# Dmel\CG9497 (Uncharacterized protein, isoform A) in Drosophila melanogaster

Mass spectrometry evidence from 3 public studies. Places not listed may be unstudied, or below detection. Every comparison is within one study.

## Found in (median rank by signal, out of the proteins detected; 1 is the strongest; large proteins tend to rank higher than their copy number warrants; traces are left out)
• head: rank 1100 of 5100 (2 studies, 670 to 1600)

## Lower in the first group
• P. entomophila infection (16 h) vs uninfected, in dissected guts of adult male Drosophila melanogaster: 1.8-fold (n=5)
• P. entomophila infection (16 h) vs uninfected, in dissected guts of adult female Drosophila melanogaster: 1.9-fold (n=5)